## Serum metabolites of untreated 15-week-old mice measured with a targeted amino acid, amine, acylcarnitine and lipid panel

Blood serum was taken from 15-week-old mice that received no antibiotics and were housed without cohousing. They were the control arm of a study on early-life low-dose antibiotics and microbiota transfer. The metabolites were measured with a targeted kit that quantifies amino acids, biogenic amines, acylcarnitines, phosphatidylcholines, lysophosphatidylcholines and sphingomyelins by flow injection and LC-MS/MS.

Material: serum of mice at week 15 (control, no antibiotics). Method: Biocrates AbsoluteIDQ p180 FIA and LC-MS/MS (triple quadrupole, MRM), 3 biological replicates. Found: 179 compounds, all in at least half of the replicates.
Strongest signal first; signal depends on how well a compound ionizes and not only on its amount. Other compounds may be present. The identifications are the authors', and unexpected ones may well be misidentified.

• Glutamine
• Taurine
• Alanine
• Lysine
• LPC 16:0
• PC 34:2
• PC 36:2
• LPC 18:2
• Glycine
• LPC 18:0
• Valine
• Arginine
• Threonine
• Leucine
• Serine
• Proline
• Methionine
• Tryptophan
• PC 36:4
• Isoleucine
• Tyrosine
• PC 38:4
• PC 38:6
• Phenylalanine
• Citrulline
• Histidine
• PC 36:3
• PC 34:1
• LPC 18:1
• Ornithine
• LPC 20:4
• Glutamic acid
• PC 40:6
• Asparagine
• Carnitine
• PC 38:5
• PC 38:3
• SM 42:1;O2
• SM 34:0;O2
• PC 36:1
• CAR 2:0
• Aspartic acid
• trans-4-Hydroxyproline
• Serotonin
• LPC 20:3
• Methionine sulfoxide
• Creatinine
• PC 36:5
• PC O-36:2
• PC 32:0
• PC 34:3
• LPC 17:0
• LPC 16:1
• SM 42:0;O2
• 2-Aminoadipic acid
• LPC 14:0
• PC 40:5
• PC O-38:4
• PC O-40:6
• N-Acetylornithine
• PC O-38:2
• PC O-38:5
• PC O-36:4
• SM 36:0;O2
• PC O-34:2
• SM 34:1;O2
• SM 40:1;O3
• PC 36:0
• PC O-40:1
• PC O-38:6
• PC O-34:1
• PC O-36:1
• SM 40:2;O3
• PC O-38:0
• PC O-36:5
• PC 38:0
• SM 32:1;O3
• PC O-36:3
• PC 32:1
• PC O-38:3
• PC 40:4
• PC O-40:5
• PC O-40:4
• Kynurenine
• PC 26:0
• Carnosine
• SM 36:1;O2
• PC O-42:0
• PC O-34:3
• ADMA
• PC 30:0
• LPC 24:0
• PC O-42:3
• PC O-40:3
• PC 32:2
• PC O-38:1
• PC O-42:5
• SM 40:3;O2
• PC 42:6
• LPC 28:0
• PC O-40:2
• SM 42:1;O3
• PC O-32:1
• CAR 3:0
• PC 38:1
• CAR 4:0
• PC O-42:1
• SM 34:1;O3
• LPC 28:1
• Spermidine
• PC 36:6
• LPC 26:0
• PC 28:1
• PC O-34:0
• PC O-36:0
• PC 34:4
• PC 40:1
• PC O-42:4
• PC 40:3
• PC O-42:2
• LPC 26:1
• PC O-32:2
• PC 40:2
• PC O-30:1
• PC 42:5
• PC 42:2
• Putrescine
• PC 24:0
• CAR 5:0;OH or CAR 4:0;DC;Me
• PC 30:2
• CAR 16:0
• PC 42:0
• PC O-44:5
• PC O-30:0
• CAR 18:1
• PC 32:3
• PC O-44:6
• PC 42:4
• PC 42:1
• Histamine
• Spermine
• SM 38:2;O2
• CAR 3:0;O2 or CAR 4:0;O
• CAR 5:0
• CAR 10:1
• PC O-44:4
• CAR 12:1
• PC O-30:2
• CAR 18:2
• CAR 8:0
• CAR 6:0 or CAR 4:1;DC
• SM 44:1;O2
• SM 44:0;O2
• CAR 10:0
• PC O-44:3
• CAR 12:0;DC
• DOPA
• CAR 18:0
• CAR 14:0
• CAR 16:1
• CAR 14:1
• CAR 12:0
• CAR 5:0;DC;Me
• CAR 5:1
• CAR 10:2
• CAR 7:0;DC
• CAR 4:1
• CAR 16:2;OH
• CAR 18:1;OH
• CAR 14:2
• CAR 6:1
• CAR 5:1;DC
• CAR 16:2
• CAR 16:1;OH
• CAR 3:1
• CAR 3:0;OH
• CAR 14:2;OH
• CAR 5:0;DC or CAR 6:0;OH
• CAR 9:0

Free amino acids dominate, led by glutamine, followed by taurine and alanine at about half its share, as expected for circulating pools in mouse serum. Among lipids, LPC 16:0, PC 34:2 and PC 36:2 are the most abundant. Acylcarnitines are low, and acetylcarnitine (CAR 2:0) and free carnitine are the largest of the carnitine species.